**Homo sapiens SIRPB2 Signal-regulatory protein beta-2**

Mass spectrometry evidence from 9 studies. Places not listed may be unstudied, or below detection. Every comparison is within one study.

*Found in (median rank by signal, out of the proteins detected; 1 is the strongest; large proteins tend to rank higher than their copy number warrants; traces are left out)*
  urine  rank 1200 of 2000 (3 studies, 480 to 1300)
  AML cells  rank 3500 of 6000 (1 study)
  iPSC-derived macrophages  rank 4700 of 9100 (1 study)

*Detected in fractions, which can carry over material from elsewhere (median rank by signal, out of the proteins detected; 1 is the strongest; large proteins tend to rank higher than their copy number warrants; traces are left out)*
  monocytes, cell surface  rank 130 of 500 (1 study)

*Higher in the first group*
  CKD stage 3 vs healthy controls — urine of adult people — 4.7-fold (n=6)
  CKD stage 5 vs healthy controls — urine of adult people — 4-fold (n=6)

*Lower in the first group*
  large cell neuroendocrine carcinoma vs adenocarcinoma — early-stage non-small cell lung cancer tumours — 1.4-fold (n=10)
  recipients 4 weeks after transplantation vs donors before transplantation — urine of people in living kidney transplantation — 3.4-fold (n=23)